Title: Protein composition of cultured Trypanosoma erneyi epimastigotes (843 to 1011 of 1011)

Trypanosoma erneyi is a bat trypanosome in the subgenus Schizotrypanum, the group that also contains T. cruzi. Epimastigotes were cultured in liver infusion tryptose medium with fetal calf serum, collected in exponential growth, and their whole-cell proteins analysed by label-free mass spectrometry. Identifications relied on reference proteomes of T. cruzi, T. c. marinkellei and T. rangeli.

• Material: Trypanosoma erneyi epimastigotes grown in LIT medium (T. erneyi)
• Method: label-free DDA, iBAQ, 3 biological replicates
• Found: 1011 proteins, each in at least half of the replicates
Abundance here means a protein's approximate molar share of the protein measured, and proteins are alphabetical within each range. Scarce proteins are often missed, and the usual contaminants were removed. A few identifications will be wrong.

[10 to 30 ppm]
Adenylate kinase 3 (AdK3); Plasma membrane ATPase (HA2); 5-3 exonuclease XRNA, putative (MOQ_001205); Clathrin heavy chain (MOQ_003685); Threonyl-tRNA synthetase, putative (MOQ_004031); Arginyl-tRNA synthetase, putative (MOQ_004179); Phosphoribosylpyrophosphate synthetase, putative (MOQ_004246); Kinesin, putative (MOQ_004735); UTP-glucose-1-phosphate uridylyltransferase 2, putative (MOQ_004937); Calcium motive p-type ATPase, putative (MOQ_005524); Nucleosome assembly protein (MOQ_006060); Succinate dehydrogenase flavoprotein subunit (MOQ_006211); T-complex protein 1 subunit delta (MOQ_006720); Uncharacterized protein (MOQ_008412); Flagellum attachment zone protein 3 (MOQ_009489); Heterogeneous nuclear ribonucleoprotein H/F, putative (MOQ_009635); Trypanothione synthetase, putative (MOQ_009669); Proteasome regulatory non-ATPase subunit 6, putative (MOQ_010059); Rab GTPase protein 5 (Rab5); Mitochondrial intermediate peptidase, putative (Tc00.1047053504147.80); Calpain cysteine peptidase, putative (Tc00.1047053505985.9); Thioesterase domain-containing protein (Tc00.1047053506247.150); Prolyl oligopeptidase, putative (Tc00.1047053506247.230).
Protein transport protein sec31, putative (Tc00.1047053506297.290); Phosphoribosylpyrophosphate synthetase, putative (Tc00.1047053506321.310); Surface protease GP63, putative (Tc00.1047053506401.380); Cysteine desulfurase, putative (Tc00.1047053506629.70); Uncharacterized protein (Tc00.1047053506855.310); Cysteinyl-tRNA synthetase, putative (Tc00.1047053507297.20); G5-interacting protein (Tc00.1047053507511.40); Ribose-phosphate pyrophosphokinase, putative (Tc00.1047053507809.30); ATP-dependent DEAD/H RNA helicase (Tc00.1047053508153.1050); Aminopeptidase (Tc00.1047053508153.60); Rab-GAP TBC domain-containing protein (Tc00.1047053508231.170); 4E-interacting protein (Tc00.1047053508461.290); Dipeptidyl-peptidase, putative (Tc00.1047053508699.120); Proteasome regulatory non-ATPase subunit 6, putative (Tc00.1047053508741.300); ARMET C-terminal domain-containing protein (Tc00.1047053508805.20); Glutaredoxin domain-containing protein (Tc00.1047053508981.30); Vesicle-fusing ATPase, putative (Tc00.1047053508995.40); ATP binding protein-like protein, putative (Tc00.1047053509069.20); Pre-mRNA-processing factor 19 (Tc00.1047053509103.10); Tripartite attachment complex protein 102 (Tc00.1047053509207.40); Uncharacterized protein (Tc00.1047053509561.130); Flagellar attachment zone protein 1 (Tc00.1047053509631.140); Uncharacterized protein (Tc00.1047053509837.10).
J domain-containing protein (Tc00.1047053509937.160); tRNA ligase phosphodiesterase domain-containing protein (Tc00.1047053509961.30); Mitochondrial processing peptide beta subunit, putative (Tc00.1047053510155.80); Heat shock protein DnaJ, putative (Tc00.1047053510165.10); Dihydrolipoamide acetyltransferase component of pyruvate dehydrogenase complex (Tc00.1047053510351.90); Coronin, putative (Tc00.1047053510515.100); Protein phosphatase 1, regulatory subunit, putative (Tc00.1047053510629.420); Aminopeptidase P, putative (Tc00.1047053510655.120); 2-oxoglutarate dehydrogenase subunit, putative (Tc00.1047053510797.10); Vacuolar import/degradation Vid27 C-terminal domain-containing protein (Tc00.1047053510861.40); Tyrosyl or methionyl-tRNA synthetase, putative (Tc00.1047053511217.200); Uncharacterized protein (Tc00.1047053511573.20); Uncharacterized protein (Tc00.1047053511727.50); Uncharacterized protein (Tc00.1047053511729.50); C-1-tetrahydrofolate synthase, cytoplasmic, putative (Tc00.1047053511741.50); Aspartate carbamoyltransferase (tcact2); Non-canonical E2 ubiquitin-conjugating enzyme C-terminal domain-containing protein (TCDM_00064); Uncharacterized protein (TCDM_00356); Glycylpeptide N-tetradecanoyltransferase (TCDM_00427); Malic enzyme (TCDM_00812); Cation-transporting ATPase (TCDM_01802); Aldehyde dehydrogenase (TCDM_03177); Coatomer subunit delta (TCDM_03841).
Proteasome regulatory non-ATPase subunit (TCDM_04446); RING-type domain-containing protein (TCDM_05299); Cytochrome c oxidase assembly factor (TCDM_05651); C2 domain-containing protein (TCDM_06235); Threonylcarbamoyl-AMP synthase (TCDM_06372); Uncharacterized protein (TCDM_06478); Fumarate hydratase (TCDM_06503); Flagellar attachment zone protein 1 conserved domain-containing protein (TCDM_06643); N-acetyltransferase complex ARD1 subunit (TCDM_07758); Uncharacterized protein (TCDM_08028); Metal binding protein (TCDM_08257); Uncharacterized protein (TCDM_08356); Protein disulfide isomerase (TCDM_08446); NAA35-like TPR repeats domain-containing protein (TCDM_09229); Kinetoplast polyadenylation/uridylation factor 1 (TCDM_09340); Choline/carnitine O-acyltransferase (TCDM_09869); Nucleoporin NSP1-like C-terminal domain-containing protein (TCDM_10094); Heat shock protein-like protein (TCDM_10924); Peptidase t (TCDM_14221).

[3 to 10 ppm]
Uncharacterized protein (MOQ_000643); CS domain-containing protein (MOQ_001407); Calmodulin, putative (MOQ_002087); Carnitine/choline acetyltransferase, putative (MOQ_003099); ATP-dependent DEAD/H RNA helicase (MOQ_003273); Serine/threonine protein kinase, putative (MOQ_003676); Calpain-like cysteine peptidase (MOQ_004098); EF-hand domain-containing family member C2 (MOQ_004129); Nucleoporin (MOQ_004206); COP-coated vesicle membrane protein gp25L (MOQ_005506); Flagellar attachment zone protein 1 conserved domain-containing protein (MOQ_005674); CTP synthase (MOQ_006004); Coatomer beta subunit, putative (MOQ_006066); VHS domain-containing protein (MOQ_007197); Uncharacterized protein (MOQ_007198); Translation initiation factor, putative (MOQ_007588); UDP-sugar pyrophosphorylase (MOQ_007609); Paraflagellar rod component par4, putative (MOQ_008431); Calpain-like cysteine peptidase, putative (Tc00.1047053503855.40); Epsin (Tc00.1047053504105.120); Nucleolar RNA helicase II, putative (Tc00.1047053506123.40); Calcium-transporting ATPase (Tc00.1047053506401.170); Phosphomannomutase-like protein, putative (Tc00.1047053506405.10); Serine/threonine protein phosphatase 2A regulatory subunit, putative (Tc00.1047053506479.39); Sodium stibogluconate resistance protein (Tc00.1047053506681.40).
Uncharacterized protein (Tc00.1047053506779.20); Uncharacterized protein (Tc00.1047053506829.90); Uncharacterized protein (Tc00.1047053507517.50); Uncharacterized protein (Tc00.1047053507711.200); Mitochondrial oligo_U binding protein TBRGG1, putative (Tc00.1047053507927.20); 5-histidylcysteine sulfoxide synthase (Tc00.1047053507951.299); Eukaryotic release factor 3, putative (Tc00.1047053508041.60); RRM domain-containing protein (Tc00.1047053508569.90); Uncharacterized protein (Tc00.1047053508577.60); Vacuolar transporter chaperone 4 (Tc00.1047053509023.100); Kinetoplast DNA-associated protein (Tc00.1047053509213.40); Uncharacterized protein (Tc00.1047053509563.50); Tyrosyl-tRNA synthetase, putative (Tc00.1047053509937.180); Pretranslocation protein, alpha subunit, putative (Tc00.1047053510101.70); Tetratricopeptide SHNi-TPR domain-containing protein (Tc00.1047053510719.310); ABC transporter, putative (Tc00.1047053510943.80); Uncharacterized protein (Tc00.1047053511231.69); ATP-dependent zinc metallopeptidase, putative (Tc00.1047053511277.170); Cilia- and flagella-associated protein 52 (Tc00.1047053511693.70); Pumilio protein (TCDM_01096); Protein phosphatase 2C (TCDM_01192); ABC transporter (TCDM_02008); CAS/CSE/importin domain protein (TCDM_02084); Kinesin (TCDM_02122); MIF4G domain-containing protein (TCDM_02215).
Signal recognition particle receptor like protein (TCDM_02299); Protein kinase (TCDM_03065); Uncharacterized protein (TCDM_03157); Dynein assembly factor with WD repeat domains 1 (TCDM_03263); Phosphoinositide-binding protein (TCDM_03350); Uncharacterized protein (TCDM_03691); Major vault protein (TCDM_04639); Thioredoxin domain-containing protein (TCDM_05191); Methionine aminopeptidase 2 (TCDM_05592); Chaperone DNAJ protein (TCDM_05671); Uncharacterized protein (TCDM_07535); Dipeptidyl-peptidase 8-like serine peptidase (TCDM_08288); Peroxisome targeting signal 1 receptor (TCDM_08436); BRCT domain-containing protein (TCDM_08492); HECT domain-containing protein (TCDM_08494); IFT80/172/WDR35 TPR domain-containing protein (TCDM_09027); Uncharacterized protein (TCDM_09034); Serine/threonine protein phosphatase type 5 (TCDM_09445); Uncharacterized protein (TCDM_09656); Axoneme central apparatus protein (TCDM_09750); Intraflagellar transport protein-like protein (TCDM_09928); Phosphoglucomutase (TCDM_14025).

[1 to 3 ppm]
DNA-directed RNA polymerase subunit (RPIIls); Phosphoinositide phospholipase C (Tc00.1047053504149.160); Dispersed gene family protein 1 (DGF-1), putative (Tc00.1047053506375.50); Inositol 5-phosphatase 1, putative (Tc00.1047053506625.60); Nucleolar GTP-binding protein 1 (TCDM_01635); Coatomer subunit alpha (TCDM_02435); AAA+ ATPase domain-containing protein (TCDM_04102); Glyceraldehyde-3-phosphate dehydrogenase (TCDM_08774).

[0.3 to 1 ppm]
Cleavage polyadenylation specificity factor CPSF160 (CPSF160).